**glutathione S-transferase (K01D12.12) in Caenorhabditis elegans**

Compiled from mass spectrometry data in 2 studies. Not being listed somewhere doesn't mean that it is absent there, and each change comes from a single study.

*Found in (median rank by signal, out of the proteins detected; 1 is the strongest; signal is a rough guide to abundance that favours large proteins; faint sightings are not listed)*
- L4 larva [#990 of 6000 (1 study)]
- whole body [#1800 of 5800 (2 studies, 730 to 2800)]

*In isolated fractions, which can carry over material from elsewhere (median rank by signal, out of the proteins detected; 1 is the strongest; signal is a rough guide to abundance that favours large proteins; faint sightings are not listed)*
- L4 larva, mitochondria [#340 of 5900 (1 study)]